**Malic enzyme (Tc00.1047053505183.30), Trypanosoma cruzi**

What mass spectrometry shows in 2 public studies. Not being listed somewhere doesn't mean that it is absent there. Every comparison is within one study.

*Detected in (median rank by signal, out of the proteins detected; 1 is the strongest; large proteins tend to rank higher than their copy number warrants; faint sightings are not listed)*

- amastigotes  #51 of 4700 (1 study)
- cultured cells  #45 of 1900 (1 study)
- epimastigotes  #120 of 7500 (1 study)
- trypomastigotes  #88 of 3400 (1 study)
- cultured cells  #500 of 1900 (1 study)